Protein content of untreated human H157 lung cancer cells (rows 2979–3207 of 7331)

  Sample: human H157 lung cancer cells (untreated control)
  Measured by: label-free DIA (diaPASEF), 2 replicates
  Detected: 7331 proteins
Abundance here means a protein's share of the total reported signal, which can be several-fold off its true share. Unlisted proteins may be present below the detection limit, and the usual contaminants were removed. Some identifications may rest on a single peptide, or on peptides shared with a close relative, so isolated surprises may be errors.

2979. WDR46 — 51 ppm
2980. RAB6D — 51 ppm
2981. CHMP7 — 51 ppm
2982. RAB6B — 51 ppm
2983. TBC1D9B — 51 ppm
2984. DDX20 — 51 ppm
2985. NCOA5 — 51 ppm
2986. DNAJB12 — 51 ppm
2987. GOLGA7 — 51 ppm
2988. PUM1 — 51 ppm
2989. HMGCL — 51 ppm
2990. ZC3HC1 — 51 ppm
2991. POLR2C — 50 ppm
2992. YLPM1 — 50 ppm
2993. SLC12A7 — 50 ppm
2994. DDX19A — 50 ppm
2995. PKP3 — 50 ppm
2996. QTRT1 — 50 ppm
2997. MAPK14 — 50 ppm
2998. YTHDF3 — 50 ppm
2999. FAM114A1 — 50 ppm
3000. GOPC — 50 ppm
3001. MAP3K4 — 50 ppm
3002. YIPF6 — 50 ppm
3003. PPFIBP1 — 50 ppm
3004. HACL1 — 50 ppm
3005. FADS1 — 50 ppm
3006. KIFBP — 50 ppm
3007. MRPS25 — 50 ppm
3008. NT5C3A — 50 ppm
3009. MTX1 — 50 ppm
3010. PTP4A2 — 50 ppm
3011. TRMT6 — 50 ppm
3012. TAOK1 — 50 ppm
3013. NOSIP — 50 ppm
3014. VPS16 — 50 ppm
3015. COPS5 — 50 ppm
3016. MAPRE2 — 50 ppm
3017. ANO10 — 50 ppm
3018. HECTD1 — 50 ppm
3019. VPS35L — 50 ppm
3020. SUPV3L1 — 50 ppm
3021. TRIP12 — 50 ppm
3022. OXA1L — 50 ppm
3023. ARMCX3 — 50 ppm
3024. NMD3 — 50 ppm
3025. CYBA — 50 ppm
3026. VTI1B — 50 ppm
3027. NECAP1 — 50 ppm
3028. RAI14 — 50 ppm
3029. STX6 — 50 ppm
3030. MBD2 — 50 ppm
3031. NR3C1 — 50 ppm
3032. GMPPA — 50 ppm
3033. DDX41 — 50 ppm
3034. CYP20A1 — 50 ppm
3035. CDC42BPB — 50 ppm
3036. NUP153 — 50 ppm
3037. PCCA — 50 ppm
3038. RABGAP1 — 50 ppm
3039. ERAP1 — 50 ppm
3040. MRPS18A — 50 ppm
3041. GALNT1 — 49 ppm
3042. COQ8B — 49 ppm
3043. PSME4 — 49 ppm
3044. PPIG — 49 ppm
3045. ABCG2 — 49 ppm
3046. RRP8 — 49 ppm
3047. EHBP1 — 49 ppm
3048. SNX8 — 49 ppm
3049. RBFOX2 — 49 ppm
3050. HGSNAT — 49 ppm
3051. ATP13A1 — 49 ppm
3052. PPP6R1 — 49 ppm
3053. NAA30 — 49 ppm
3054. PAXX — 49 ppm
3055. PPP2R5E — 49 ppm
3056. MRPL41 — 49 ppm
3057. ZFPL1 — 49 ppm
3058. LUZP1 — 49 ppm
3059. ARHGAP12 — 49 ppm
3060. DNTTIP2 — 49 ppm
3061. TBC1D23 — 49 ppm
3062. PLEKHA6 — 49 ppm
3063. DHX16 — 49 ppm
3064. IRF2BP1 — 49 ppm
3065. OTUD6B — 49 ppm
3066. UROD — 49 ppm
3067. CD70 — 49 ppm
3068. PNPLA6 — 49 ppm
3069. UBR2 — 49 ppm
3070. CHURC1 — 49 ppm
3071. TNFRSF10A — 49 ppm
3072. COMMD2 — 49 ppm
3073. ACSF3 — 49 ppm
3074. IGF1R — 49 ppm
3075. MARCHF5 — 49 ppm
3076. KIF23 — 49 ppm
3077. GLYR1 — 49 ppm
3078. GFPT2 — 49 ppm
3079. SUGP2 — 49 ppm
3080. NDUFAF7 — 49 ppm
3081. CMTM3 — 49 ppm
3082. SEC63 — 49 ppm
3083. TMEM104 — 49 ppm
3084. FHIP2A — 49 ppm
3085. PGGT1B — 49 ppm
3086. LRPAP1 — 48 ppm
3087. DDAH1 — 48 ppm
3088. FAM3A — 48 ppm
3089. OSTM1 — 48 ppm
3090. STRN3 — 48 ppm
3091. DSP — 48 ppm
3092. IBA57 — 48 ppm
3093. CCDC51 — 48 ppm
3094. TLE1 — 48 ppm
3095. PDRG1 — 48 ppm
3096. DNASE2 — 48 ppm
3097. MRPS12 — 48 ppm
3098. RMDN1 — 48 ppm
3099. BCAM — 48 ppm
3100. KDM3B — 48 ppm
3101. SLC39A1 — 48 ppm
3102. DHRS3 — 48 ppm
3103. COQ5 — 48 ppm
3104. GLB1 — 48 ppm
3105. EARS2 — 48 ppm
3106. STXBP4 — 48 ppm
3107. EPN2 — 48 ppm
3108. ABCC3 — 48 ppm
3109. TUSC3 — 48 ppm
3110. AGPAT1 — 48 ppm
3111. MCAT — 48 ppm
3112. ADRM1 — 48 ppm
3113. TBC1D5 — 48 ppm
3114. TMEM59 — 48 ppm
3115. DCUN1D1 — 48 ppm
3116. CC2D1A — 48 ppm
3117. SLC5A6 — 48 ppm
3118. RDH13 — 48 ppm
3119. TXLNG — 48 ppm
3120. BAIAP2 — 48 ppm
3121. VAMP7 — 48 ppm
3122. TFCP2 — 47 ppm
3123. NFIC — 47 ppm
3124. ADAM9 — 47 ppm
3125. PEX5 — 47 ppm
3126. SHC1 — 47 ppm
3127. FASTKD2 — 47 ppm
3128. NFYC — 47 ppm
3129. SH3PXD2B — 47 ppm
3130. FERMT1 — 47 ppm
3131. C1orf122 — 47 ppm
3132. ARMT1 — 47 ppm
3133. TMEM115 — 47 ppm
3134. RBM10 — 47 ppm
3135. PIGT — 47 ppm
3136. LYRM7 — 47 ppm
3137. RAB4B — 47 ppm
3138. GPKOW — 47 ppm
3139. EXOC5 — 47 ppm
3140. RDH10 — 47 ppm
3141. NUDT4B — 47 ppm
3142. OPA1 — 47 ppm
3143. ATAD3B — 47 ppm
3144. RP2 — 47 ppm
3145. RAB29 — 47 ppm
3146. KIFC3 — 47 ppm
3147. SMARCA2 — 47 ppm
3148. SF3A2 — 47 ppm
3149. MIA3 — 47 ppm
3150. REXO4 — 47 ppm
3151. TBK1 — 47 ppm
3152. THBD — 47 ppm
3153. GPHN — 47 ppm
3154. GCA — 47 ppm
3155. MAOA — 47 ppm
3156. ACYP1 — 47 ppm
3157. THNSL1 — 47 ppm
3158. ASCC3 — 47 ppm
3159. CCDC25 — 47 ppm
3160. AKAP13 — 47 ppm
3161. FAM107B — 47 ppm
3162. NCBP3 — 47 ppm
3163. MFSD10 — 47 ppm
3164. POLR1A — 47 ppm
3165. PKN1 — 47 ppm
3166. RAD1 — 46 ppm
3167. YBEY — 46 ppm
3168. UTRN — 46 ppm
3169. NARS2 — 46 ppm
3170. FXN — 46 ppm
3171. NBR1 — 46 ppm
3172. CWF19L1 — 46 ppm
3173. MRPS33 — 46 ppm
3174. WDR26 — 46 ppm
3175. CCDC127 — 46 ppm
3176. TMEM41B — 46 ppm
3177. CCPG1 — 46 ppm
3178. UBAP2 — 46 ppm
3179. GSKIP — 46 ppm
3180. UCK2 — 46 ppm
3181. AAMDC — 46 ppm
3182. MKRN1 — 46 ppm
3183. UBE2O — 46 ppm
3184. DOCK10 — 46 ppm
3185. ACSS2 — 46 ppm
3186. PACS1 — 46 ppm
3187. GPAT3 — 46 ppm
3188. HDGFL2 — 46 ppm
3189. PRPSAP1 — 46 ppm
3190. MICOS10 — 46 ppm
3191. MAP1S — 46 ppm
3192. SLC52A2 — 46 ppm
3193. CLCC1 — 46 ppm
3194. TEFM — 46 ppm
3195. ARHGEF10 — 46 ppm
3196. IFNGR1 — 46 ppm
3197. NGDN — 46 ppm
3198. CPT2 — 46 ppm
3199. NUDCD3 — 46 ppm
3200. CDK16 — 46 ppm
3201. TTC9C — 46 ppm
3202. WDR4 — 46 ppm
3203. SLC17A5 — 46 ppm
3204. PDXP — 45 ppm
3205. SPTLC2 — 45 ppm
3206. ZC3H14 — 45 ppm
3207. GOLT1B — 45 ppm